**Arabidopsis thaliana BGLU21 Beta-glucosidase 21**

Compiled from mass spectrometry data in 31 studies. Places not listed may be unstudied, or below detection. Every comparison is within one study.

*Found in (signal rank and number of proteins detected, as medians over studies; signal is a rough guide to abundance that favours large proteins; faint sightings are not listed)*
root: #30 of 5700 (6 studies, 1 to 210)
seedling (Arabidopsis thaliana with Actinacidiphila bryophytorum): #240 of 2400 (1 study)
seedling (Arabidopsis thaliana with Actinacidiphila cocklensis): #350 of 2400 (1 study)
seedling: #480 of 3800 (17 studies, middle half 150 to 1000)
whole plant: #1100 of 4600 (3 studies, 1100 to 3100)
shoot: #1400 of 6000 (3 studies, 42 to 2000)
seed: #960 of 1400 (1 study)

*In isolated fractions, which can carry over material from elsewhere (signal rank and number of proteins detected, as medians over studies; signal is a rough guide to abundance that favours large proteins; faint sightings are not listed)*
root, plasma membrane: #51 of 4800 (1 study)

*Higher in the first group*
jasmonic acid vs control medium — chromatin-enriched fraction of 5-day-old etiolated Arabidopsis thaliana Col-0 seedling shoots — quantified only in WT JA (n=2)
low phosphate with jasmonic acid vs control medium — chromatin-enriched fraction of 5-day-old etiolated Arabidopsis thaliana Col-0 seedling shoots — quantified only in WT low Pi+JA (n=3)
jasmonic acid vs control medium — chromatin-enriched fraction of 5-day-old etiolated Arabidopsis thaliana al6 mutant seedling shoots — quantified only in al6 JA (n=3)
90 min twilight vs 0 min twilight in wild type — rosettes of Arabidopsis thaliana Col-0 plants grown in 12 h light/12 h dark — 2.2x (n=4)
48 h vs 26 h after imbibition — seeds of Arabidopsis thaliana Col-0 — 7.7x (n=3)
imbibed (48 h) vs after-ripened seeds, monosomal fraction — seeds of Arabidopsis thaliana accession Col-0 — quantified only in Col IM mono (n=3)
lincomycin vs untreated, in Col-0 — 6-day-old Arabidopsis thaliana Col-0 seedlings — 1.5x (n=3)
lincomycin vs untreated, in gun1-102 mutant — 6-day-old Arabidopsis thaliana gun1-102 mutant seedlings — 1.9x (n=3)
proUBQ10::sfGFP-MfnG (OMY-producing) vs wild type — shoots of 14-day-old Arabidopsis thaliana seedlings grown on MS Gelzan plates — 3.7x (n=3)
carbon starvation vs control with carbon — Arabidopsis thaliana Col-0 plants — 1.8x (n=4)
nitrogen starvation vs control with nitrogen — Arabidopsis thaliana Col-0 plants — 5.7x (n=4)
carbon starvation vs control with carbon, in atg5 knockout — Arabidopsis thaliana plants — 2.8x (n=4)
nitrogen starvation vs control with nitrogen, in atg5 knockout — Arabidopsis thaliana plants — 4x (n=4); this study has 3 more such comparisons

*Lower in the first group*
ctu2 mutant vs wild type — roots of 15-day-old Arabidopsis thaliana seedlings — 1.5x (n=6)
lhy cca1 mutant vs wild type, both at 0 min twilight — rosettes of Arabidopsis thaliana Col-0 plants grown in 12 h light/12 h dark — 1.6x (n=3)
Cvi-0 vs Col-0, imbibed seeds, monosomal fraction — seeds of Arabidopsis thaliana accession Cvi-0 vs seeds of Arabidopsis thaliana accession Col-0 — 14x (n=3)
var1-1 mutant vs wild type, under cold stress at 12 °C — whole Arabidopsis thaliana plants — 11x (n=3)
ctu2 mutant vs wild type — shoots of 15-day-old Arabidopsis thaliana seedlings — 1.7x (n=6)

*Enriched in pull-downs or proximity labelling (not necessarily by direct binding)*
TurboID-YFP-LTI6b pull-down vs untagged rhm1-1 background — streptavidin pull-downs from biotin-treated rhm1-1 mutant seedlings expressing TurboID-YFP-LTI6b vs streptavidin pull-downs from biotin-treated rhm1-1 mutant seedlings without TurboID construct — 7.1x (n=3)